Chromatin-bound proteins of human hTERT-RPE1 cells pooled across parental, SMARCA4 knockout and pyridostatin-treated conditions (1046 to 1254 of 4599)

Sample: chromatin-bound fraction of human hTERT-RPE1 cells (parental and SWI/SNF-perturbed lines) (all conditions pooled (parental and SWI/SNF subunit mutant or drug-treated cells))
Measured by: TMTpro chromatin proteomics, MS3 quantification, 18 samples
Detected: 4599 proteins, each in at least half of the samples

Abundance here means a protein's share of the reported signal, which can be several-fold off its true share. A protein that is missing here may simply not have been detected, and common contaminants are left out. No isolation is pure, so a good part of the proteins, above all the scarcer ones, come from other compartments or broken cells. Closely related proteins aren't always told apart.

TOX4 – TOX high mobility group box family member 4 [O94842]  0.024%, annotated in: nucleus and chromosome
RFC2 – Replication factor C subunit 2 [P35250]  0.024%, annotated in: nucleus
ATAD3B – ATPase family AAA domain-containing protein 3B [Q5T9A4]  0.024%, annotated in: mitochondrion
TPP2 – Tripeptidyl-peptidase 2 [P29144]  0.024%, annotated in: cytoplasm and nucleus
CDYL – Chromodomain Y-like protein [Q9Y232]  0.024%, annotated in: nucleus and chromosome
DHX34 – Probable ATP-dependent RNA helicase DHX34 [Q14147]  0.024%
EHD1 – EH domain-containing protein 1 [Q9H4M9]  0.024%, annotated in: recycling endosome membrane and early endosome membrane
GDI2 – Rab GDP dissociation inhibitor beta [P50395]  0.024%, annotated in: cytoplasm and membrane
DNM2 – Dynamin-2 [P50570]  0.024%, annotated in: cytoplasm and cytoskeleton
ORC5 – Origin recognition complex subunit 5 [O43913]  0.024%, annotated in: nucleus and chromosome
ATP5PO – ATP synthase peripheral stalk subunit OSCP, mitochondrial [P48047]  0.024%, annotated in: mitochondrion
CWC22 – Pre-mRNA-splicing factor CWC22 homolog [Q9HCG8]  0.024%, annotated in: nucleus
PFN1 – Profilin-1 [P07737]  0.024%, annotated in: cytoplasm and cytoskeleton
CSTF1 – Cleavage stimulation factor subunit 1 [Q05048]  0.024%, annotated in: nucleus
SIN3B – Paired amphipathic helix protein Sin3b [O75182]  0.024%, annotated in: nucleus
SBDS – Ribosome maturation protein SBDS [Q9Y3A5]  0.024%, annotated in: cytoplasm and nucleus
CSNK2A1 – Casein kinase II subunit alpha [P68400]  0.024%, annotated in: nucleus
PLOD1 – Procollagen-lysine,2-oxoglutarate 5-dioxygenase 1 [Q02809]  0.024%, annotated in: rough endoplasmic reticulum membrane
NFIC – Nuclear factor 1 C-type [P08651]  0.024%, annotated in: nucleus
ZMPSTE24 – CAAX prenyl protease 1 homolog [O75844]  0.024%, annotated in: endoplasmic reticulum and nucleus
TMED9 – Transmembrane emp24 domain-containing protein 9 [Q9BVK6]  0.024%, annotated in: endoplasmic reticulum and Golgi
TRIM24 – Transcription intermediary factor 1-alpha [O15164]  0.024%, annotated in: nucleus and cytoplasm
SRSF3 – Serine/arginine-rich splicing factor 3 [P84103]  0.024%, annotated in: nucleus and cytoplasm
NSD1 – Histone-lysine N-methyltransferase, H3 lysine-36 specific [Q96L73]  0.024%, annotated in: nucleus and chromosome
INF2 – Inverted formin-2 [Q27J81]  0.024%, annotated in: cytoplasm and perinuclear region
RSRC1 – Serine/Arginine-related protein 53 [Q96IZ7]  0.024%, annotated in: nucleus and cytoplasm
CUX1 – Homeobox protein cut-like 1 [P39880]  0.024%, annotated in: nucleus
HNRNPLL – Heterogeneous nuclear ribonucleoprotein L-like [Q8WVV9]  0.024%
PSMC2 – 26S proteasome regulatory subunit 7 [P35998]  0.024%, annotated in: cytoplasm
SRBD1 – S1 RNA-binding domain-containing protein 1 [Q8N5C6]  0.024%
TAF4 – Transcription initiation factor TFIID subunit 4 [O00268]  0.024%, annotated in: nucleus
RPL14 – Large ribosomal subunit protein eL14 [P50914]  0.024%, annotated in: cytoplasm
HMGA2 – High mobility group protein HMGI-C [P52926]  0.024%, annotated in: nucleus
TAGLN2 – Transgelin-2 [P37802]  0.024%
CSNK1A1 – Casein kinase I isoform alpha [P48729]  0.023%, annotated in: cytoplasm and cytoskeleton
AP1G1 – AP-1 complex subunit gamma-1 [O43747]  0.023%, annotated in: Golgi and cytoplasmic vesicle
SUGP1 – SURP and G-patch domain-containing protein 1 [Q8IWZ8]  0.023%, annotated in: nucleus
PDHB – Pyruvate dehydrogenase E1 component subunit beta, mitochondrial [P11177]  0.023%, annotated in: mitochondrion
GEMIN5 – Gem-associated protein 5 [Q8TEQ6]  0.023%, annotated in: nucleus and nucleoplasm
SYNE3 – Nesprin-3 [Q6ZMZ3]  0.023%, annotated in: nucleus and rough endoplasmic reticulum
ZBTB40 – Zinc finger and BTB domain-containing protein 40 [Q9NUA8]  0.023%, annotated in: nucleus
ERLIN1 – Erlin-1 [O75477]  0.023%, annotated in: endoplasmic reticulum
SKP1 – S-phase kinase-associated protein 1 [P63208]  0.023%
PEBP1 – Phosphatidylethanolamine-binding protein 1 [P30086]  0.023%, annotated in: cytoplasm
RAP1A – Ras-related protein Rap-1A [P62834]  0.023%, annotated in: cell membrane and cytoplasm
ZNF592 – Zinc finger protein 592 [Q92610]  0.023%, annotated in: nucleus
CEP250 – Centrosome-associated protein CEP250 [Q9BV73]  0.023%, annotated in: cytoplasm and perinuclear region
FOXP1 – Forkhead box protein P1 [Q9H334]  0.023%, annotated in: nucleus
MRPL47 – Large ribosomal subunit protein uL29m [Q9HD33]  0.023%, annotated in: mitochondrion
AHDC1 – Transcription factor Gibbin [Q5TGY3]  0.023%, annotated in: nucleus and chromosome
MSH2 – DNA mismatch repair protein Msh2 [P43246]  0.023%, annotated in: nucleus and chromosome
RRS1 – Ribosome biogenesis regulatory protein homolog [Q15050]  0.023%, annotated in: nucleus and nucleolus
RFC5 – Replication factor C subunit 5 [P40937]  0.023%, annotated in: nucleus
PRPF38A – Pre-mRNA-splicing factor 38A [Q8NAV1]  0.023%, annotated in: nucleus
AGPS – Alkyldihydroxyacetonephosphate synthase, peroxisomal [O00116]  0.023%, annotated in: peroxisome
INCENP – Inner centromere protein [Q9NQS7]  0.023%, annotated in: nucleus and chromosome
AP1B1 – AP-1 complex subunit beta-1 [Q10567]  0.023%, annotated in: Golgi and cytoplasmic vesicle
PRC1 – Protein regulator of cytokinesis 1 [O43663]  0.023%, annotated in: nucleus and cytoplasm
CNP – 2',3'-cyclic-nucleotide 3'-phosphodiesterase [P09543]  0.023%, annotated in: membrane and melanosome
USP7 – Ubiquitin carboxyl-terminal hydrolase 7 [Q93009]  0.023%, annotated in: nucleus and cytoplasm
AP2B1 – AP-2 complex subunit beta [P63010]  0.023%, annotated in: cell membrane and membrane
GJA1 – Gap junction alpha-1 protein [P17302]  0.023%, annotated in: cell membrane and cell junction
SRSF5 – Serine/arginine-rich splicing factor 5 [Q13243]  0.023%, annotated in: nucleus
SNTB2 – Beta-2-syntrophin [Q13425]  0.023%, annotated in: membrane and cytoplasmic vesicle
YEATS2 – YEATS domain-containing protein 2 [Q9ULM3]  0.023%, annotated in: nucleus
ERCC3 – General transcription and DNA repair factor IIH helicase/translocase subunit XPB [P19447]  0.023%, annotated in: nucleus
PRKCA – Protein kinase C alpha type [P17252]  0.023%, annotated in: cytoplasm and cell membrane
GOT2 – Aspartate aminotransferase, mitochondrial [P00505]  0.023%, annotated in: mitochondrion and cell membrane
PAICS – Bifunctional phosphoribosylaminoimidazole carboxylase/phosphoribosylaminoimidazole succinocarboxamide synthetase [P22234]  0.023%
KPNA4 – Importin subunit alpha-3 [O00629]  0.023%, annotated in: cytoplasm and nucleus
CYB5B – Cytochrome b5 type B [O43169]  0.023%, annotated in: mitochondrion
UBASH3B – Ubiquitin-associated and SH3 domain-containing protein B [Q8TF42]  0.023%, annotated in: cytoplasm and nucleus
PSMD11 – 26S proteasome non-ATPase regulatory subunit 11 [O00231]  0.023%, annotated in: nucleus and cytoplasm
AIMP1 – Aminoacyl tRNA synthase complex-interacting multifunctional protein 1 [Q12904]  0.023%, annotated in: nucleus and cytoplasm
NQO1 – NAD(P)H dehydrogenase [quinone] 1 [P15559]  0.023%, annotated in: cytoplasm and cytosol
CALU – Calumenin [O43852]  0.023%, annotated in: endoplasmic reticulum and Golgi
ATAD5 – ATPase family AAA domain-containing protein 5 [Q96QE3]  0.023%, annotated in: nucleus
SKIC8 – Superkiller complex protein 8 [Q9GZS3]  0.023%, annotated in: nucleus and cytoplasm
WDR76 – WD repeat-containing protein 76 [Q9H967]  0.023%
OPA1 – Dynamin-like GTPase OPA1, mitochondrial [O60313]  0.023%, annotated in: mitochondrion
MICU2 – Calcium uptake protein 2, mitochondrial [Q8IYU8]  0.023%, annotated in: mitochondrion
BCAP31 – B-cell receptor-associated protein 31 [P51572]  0.022%, annotated in: endoplasmic reticulum
RNMT – mRNA cap guanine-N(7) methyltransferase [O43148]  0.022%, annotated in: nucleus
SENP3 – Sentrin-specific protease 3 [Q9H4L4]  0.022%, annotated in: nucleus and nucleolus
RAB3B – Ras-related protein Rab-3B [P20337]  0.022%, annotated in: cell membrane and Golgi
DLD – Dihydrolipoyl dehydrogenase, mitochondrial [P09622]  0.022%, annotated in: mitochondrion and nucleus
PHF6 – PHD finger protein 6 [Q8IWS0]  0.022%, annotated in: nucleus and nucleolus
SNX9 – Sorting nexin-9 [Q9Y5X1]  0.022%, annotated in: cytoplasmic vesicle membrane and cell membrane
SLC25A12 – Electrogenic aspartate/glutamate antiporter SLC25A12, mitochondrial [O75746]  0.022%, annotated in: mitochondrion
TRIOBP – TRIO and F-actin-binding protein [Q9H2D6]  0.022%, annotated in: nucleus and cytoplasm
CSE1L – Exportin-2 [P55060]  0.022%, annotated in: cytoplasm and nucleus
RHOT2 – Mitochondrial Rho GTPase 2 [Q8IXI1]  0.022%, annotated in: mitochondrion
SRP72 – Signal recognition particle subunit SRP72 [O76094]  0.022%, annotated in: cytoplasm and endoplasmic reticulum
CDC27 – Cell division cycle protein 27 homolog [P30260]  0.022%, annotated in: nucleus and cytoplasm
TOE1 – Target of EGR1 protein 1 [Q96GM8]  0.022%, annotated in: nucleus and nucleolus
ZNF148 – Zinc finger protein 148 [Q9UQR1]  0.022%, annotated in: nucleus
DDX49 – Probable ATP-dependent RNA helicase DDX49 [Q9Y6V7]  0.022%, annotated in: nucleus and nucleolus
TMED2 – Transmembrane emp24 domain-containing protein 2 [Q15363]  0.022%, annotated in: cytoplasmic vesicle membrane and cytoplasmic vesicle
AKAP17A – A-kinase anchor protein 17A [Q02040]  0.022%, annotated in: nucleus
NDUFB6 – NADH dehydrogenase [ubiquinone] 1 beta subcomplex subunit 6 [O95139]  0.022%, annotated in: mitochondrion
HDGF – Hepatoma-derived growth factor [P51858]  0.022%, annotated in: nucleus and cytoplasm
AFG2B – ATPase family gene 2 protein homolog B [Q9BVQ7]  0.022%, annotated in: cytoplasm and cytoskeleton
SEPTIN7 – Septin-7 [Q16181]  0.022%, annotated in: cytoplasm and chromosome
CASK – Peripheral plasma membrane protein CASK [O14936]  0.022%, annotated in: nucleus and cytoplasm
CDC42BPB – Serine/threonine-protein kinase MRCK beta [Q9Y5S2]  0.022%, annotated in: cytoplasm and cell membrane
SDCBP – Syntenin-1 [O00560]  0.022%, annotated in: cell junction and focal adhesion
CLK1 – Dual specificity protein kinase CLK1 [P49759]  0.022%, annotated in: nucleus
SRPK1 – SRSF protein kinase 1 [Q96SB4]  0.022%, annotated in: cytoplasm and nucleus
ATP5F1C – ATP synthase F(1) complex subunit gamma, mitochondrial [P36542]  0.022%, annotated in: mitochondrion
ERH – Enhancer of rudimentary homolog [P84090]  0.022%, annotated in: nucleus
DYNC1LI2 – Cytoplasmic dynein 1 light intermediate chain 2 [O43237]  0.022%, annotated in: cytoplasm and cytoskeleton
PWWP2A – PWWP domain-containing protein 2A [Q96N64]  0.022%, annotated in: nucleus
SYNJ2BP – Synaptojanin-2-binding protein [P57105]  0.022%, annotated in: mitochondrion
TJP2 – Tight junction protein 2 [Q9UDY2]  0.022%, annotated in: cell junction and adherens junction
SNRPB2 – U2 small nuclear ribonucleoprotein B'' [P08579]  0.022%, annotated in: nucleus
PTPN1 – Tyrosine-protein phosphatase non-receptor type 1 [P18031]  0.022%, annotated in: endoplasmic reticulum
PCBP2 – Poly(rC)-binding protein 2 [Q15366]  0.022%, annotated in: nucleus and cytoplasm
MRPS10 – Small ribosomal subunit protein uS10m [P82664]  0.022%, annotated in: mitochondrion
SERBP1 – SERPINE1 mRNA-binding protein 1 [Q8NC51]  0.022%, annotated in: cytoplasm and nucleus
HSD17B4 – Peroxisomal multifunctional enzyme type 2 [P51659]  0.022%, annotated in: peroxisome
APTX – Aprataxin [Q7Z2E3]  0.022%, annotated in: nucleus and nucleoplasm
TRA2B – Transformer-2 protein homolog beta [P62995]  0.022%, annotated in: nucleus
CAPZA1 – F-actin-capping protein subunit alpha-1 [P52907]  0.022%, annotated in: cytoplasm and cytoskeleton
SLC30A5 – Proton-coupled zinc antiporter SLC30A5 [Q8TAD4]  0.022%, annotated in: Golgi and cytoplasmic vesicle
ANKLE2 – Ankyrin repeat and LEM domain-containing protein 2 [Q86XL3]  0.022%, annotated in: endoplasmic reticulum
SPATS2L – SPATS2-like protein [Q9NUQ6]  0.022%, annotated in: cytoplasm and nucleus
CSNK2B – Casein kinase II subunit beta [P67870]  0.022%, annotated in: nucleus
ARMCX2 – Armadillo repeat-containing X-linked protein 2 [Q7L311]  0.022%, annotated in: mitochondrion
APEX1 – DNA repair nuclease/redox regulator APEX1 [P27695]  0.022%, annotated in: nucleus and nucleolus
PPP2R5D – Serine/threonine-protein phosphatase 2A 56 kDa regulatory subunit delta isoform [Q14738]  0.022%, annotated in: cytoplasm and nucleus
UBE2I – SUMO-conjugating enzyme UBC9 [P63279]  0.022%, annotated in: nucleus and cytoplasm
EPS8 – Epidermal growth factor receptor kinase substrate 8 [Q12929]  0.022%, annotated in: cytoplasm and cell cortex
PSMD2 – 26S proteasome non-ATPase regulatory subunit 2 [Q13200]  0.022%
AP3M1 – AP-3 complex subunit mu-1 [Q9Y2T2]  0.022%, annotated in: Golgi and cytoplasmic vesicle membrane
KHDRBS3 – KH domain-containing, RNA-binding, signal transduction-associated protein 3 [O75525]  0.022%, annotated in: nucleus
GATAD2A – Transcriptional repressor p66-alpha [Q86YP4]  0.022%, annotated in: nucleus and chromosome
PHF12 – PHD finger protein 12 [Q96QT6]  0.022%, annotated in: nucleus
STEAP3 – Metalloreductase STEAP3 [Q658P3]  0.022%, annotated in: endosome membrane
NUP37 – Nucleoporin Nup37 [Q8NFH4]  0.022%, annotated in: chromosome and centromere
RCOR1 – REST corepressor 1 [Q9UKL0]  0.022%, annotated in: nucleus
COX4I1 – Cytochrome c oxidase subunit 4 isoform 1, mitochondrial [P13073]  0.022%, annotated in: mitochondrion
GALNT7 – N-acetylgalactosaminyltransferase 7 [Q86SF2]  0.021%, annotated in: Golgi
RANBP6 – Ran-binding protein 6 [O60518]  0.021%, annotated in: cytoplasm and nucleus
NEXN – Nexilin [Q0ZGT2]  0.021%, annotated in: cytoplasm and cytoskeleton
YARS1 – Tyrosine--tRNA ligase, cytoplasmic [P54577]  0.021%, annotated in: cytoplasm and nucleus
KCTD18 – BTB/POZ domain-containing protein KCTD18 [Q6PI47]  0.021%
POLR2D – DNA-directed RNA polymerase II subunit RPB4 [O15514]  0.021%, annotated in: nucleus
EWSR1 – RNA-binding protein EWS [Q01844]  0.021%, annotated in: nucleus and cytoplasm
TNPO1 – Transportin-1 [Q92973]  0.021%, annotated in: cytoplasm and nucleus
HELLS – Lymphoid-specific helicase [Q9NRZ9]  0.021%, annotated in: nucleus
GBA1 – Lysosomal acid glucosylceramidase [P04062]  0.021%, annotated in: lysosome
SNIP1 – Smad nuclear-interacting protein 1 [Q8TAD8]  0.021%, annotated in: nucleus
HTATSF1 – 17S U2 SnRNP complex component HTATSF1 [O43719]  0.021%, annotated in: nucleus and chromosome
PLCB4 – 1-phosphatidylinositol 4,5-bisphosphate phosphodiesterase beta-4 [Q15147]  0.021%, annotated in: cell membrane
GZF1 – GDNF-inducible zinc finger protein 1 [Q9H116]  0.021%, annotated in: cytoplasm and nucleus
PEX14 – Peroxisomal membrane protein PEX14 [O75381]  0.021%, annotated in: peroxisome
ECI2 – Enoyl-CoA delta isomerase 2 [O75521]  0.021%, annotated in: mitochondrion and peroxisome
CAD – Multifunctional protein CAD [P27708]  0.021%, annotated in: cytoplasm and nucleus
PHF20L1 – PHD finger protein 20-like protein 1 [A8MW92]  0.021%, annotated in: nucleus
STAT1 – Signal transducer and activator of transcription 1-alpha/beta [P42224]  0.021%, annotated in: cytoplasm and nucleus
PALLD – Palladin [Q8WX93]  0.021%, annotated in: cytoplasm and cytoskeleton
CYC1 – Cytochrome c1, heme protein, mitochondrial [P08574]  0.021%, annotated in: mitochondrion
TM9SF2 – Transmembrane 9 superfamily member 2 [Q99805]  0.021%, annotated in: endosome membrane and Golgi
PML – Protein PML [P29590]  0.021%, annotated in: nucleus and nucleoplasm
HMGN2 – Non-histone chromosomal protein HMG-17 [P05204]  0.021%, annotated in: nucleus and cytoplasm
SLFN5 – Schlafen family member 5 [Q08AF3]  0.021%
MBD2 – Methyl-CpG-binding domain protein 2 [Q9UBB5]  0.021%, annotated in: nucleus and chromosome
CSPG4 – Chondroitin sulfate proteoglycan 4 [Q6UVK1]  0.021%, annotated in: cell membrane and apical cell membrane
ZC3H4 – Zinc finger CCCH domain-containing protein 4 [Q9UPT8]  0.021%, annotated in: chromosome
EXOC7 – Exocyst complex component 7 [Q9UPT5]  0.021%, annotated in: cytoplasm and cytosol
ADD3 – Gamma-adducin [Q9UEY8]  0.021%, annotated in: cytoplasm and cytoskeleton
PDLIM5 – PDZ and LIM domain protein 5 [Q96HC4]  0.021%, annotated in: postsynaptic density and presynapse
BEND3 – BEN domain-containing protein 3 [Q5T5X7]  0.021%, annotated in: nucleus and nucleolus
ZFX – Zinc finger X-chromosomal protein [P17010]  0.021%, annotated in: nucleus
GSTP1 – Glutathione S-transferase P [P09211]  0.021%, annotated in: cytoplasm and mitochondrion
NOL7 – U3 small nucleolar RNA-associated protein NOL7 [Q9UMY1]  0.021%, annotated in: nucleus and nucleolus
MAPK1 – Mitogen-activated protein kinase 1 [P28482]  0.021%, annotated in: cytoplasm and cytoskeleton
PRPS1 – Ribose-phosphate pyrophosphokinase 1 [P60891]  0.021%
NIBAN2 – Protein Niban 2 [Q96TA1]  0.021%, annotated in: cytoplasm and cytosol
PRDX5 – Peroxiredoxin-5, mitochondrial [P30044]  0.021%, annotated in: mitochondrion and cytoplasm
NDUFA10 – NADH dehydrogenase [ubiquinone] 1 alpha subcomplex subunit 10, mitochondrial [O95299]  0.021%, annotated in: mitochondrion
IARS1 – Isoleucine--tRNA ligase, cytoplasmic [P41252]  0.021%, annotated in: cytoplasm and cytosol
RFX1 – MHC class II regulatory factor RFX1 [P22670]  0.021%, annotated in: nucleus
ERCC2 – General transcription and DNA repair factor IIH helicase subunit XPD [P18074]  0.021%, annotated in: nucleus and cytoplasm
TXLNA – Alpha-taxilin [P40222]  0.021%
SMARCB1 – SWI/SNF-related matrix-associated actin-dependent regulator of chromatin subfamily B member 1 [Q12824]  0.021%, annotated in: nucleus
CDK11B – Cyclin-dependent kinase 11B [P21127]  0.021%, annotated in: cytoplasm and nucleus
SPG7 – Mitochondrial inner membrane m-AAA protease component paraplegin [Q9UQ90]  0.021%, annotated in: mitochondrion
NDUFS4 – NADH dehydrogenase [ubiquinone] iron-sulfur protein 4, mitochondrial [O43181]  0.021%, annotated in: mitochondrion
PLK1 – Serine/threonine-protein kinase PLK1 [P53350]  0.021%, annotated in: nucleus and chromosome
MED17 – Mediator of RNA polymerase II transcription subunit 17 [Q9NVC6]  0.021%, annotated in: nucleus
C3orf38 – Uncharacterized protein C3orf38 [Q5JPI3]  0.021%
STT3B – Dolichyl-diphosphooligosaccharide--protein glycosyltransferase subunit STT3B [Q8TCJ2]  0.021%, annotated in: endoplasmic reticulum
XPC – DNA repair protein complementing XP-C cells [Q01831]  0.02%, annotated in: nucleus and chromosome
SHMT2 – Serine hydroxymethyltransferase, mitochondrial [P34897]  0.02%, annotated in: mitochondrion and cytoplasm
NDUFS8 – NADH dehydrogenase [ubiquinone] iron-sulfur protein 8, mitochondrial [O00217]  0.02%, annotated in: mitochondrion
IKBIP – Inhibitor of nuclear factor kappa-B kinase-interacting protein [Q70UQ0]  0.02%, annotated in: endoplasmic reticulum
CENPU – Centromere protein U [Q71F23]  0.02%, annotated in: cytoplasm and nucleus
NLRX1 – NLR family member X1 [Q86UT6]  0.02%, annotated in: mitochondrion
ACTR3 – Actin-related protein 3 [P61158]  0.02%, annotated in: cytoplasm and cytoskeleton
RAB34 – Ras-related protein Rab-34 [Q9BZG1]  0.02%, annotated in: cytoplasm and Golgi
GEMIN4 – Gem-associated protein 4 [P57678]  0.02%, annotated in: cytoplasm and nucleus
FKBP3 – Peptidyl-prolyl cis-trans isomerase FKBP3 [Q00688]  0.02%, annotated in: nucleus
SNAP23 – Synaptosomal-associated protein 23 [O00161]  0.02%, annotated in: cell membrane and synapse
ORC1 – Origin recognition complex subunit 1 [Q13415]  0.02%, annotated in: nucleus
CLGN – Calmegin [O14967]  0.02%, annotated in: endoplasmic reticulum
EMD – Emerin [P50402]  0.02%, annotated in: nucleus
RTN4 – Reticulon-4 [Q9NQC3]  0.02%, annotated in: endoplasmic reticulum and cell membrane
EXOSC4 – Exosome complex component RRP41 [Q9NPD3]  0.02%, annotated in: cytoplasm and nucleus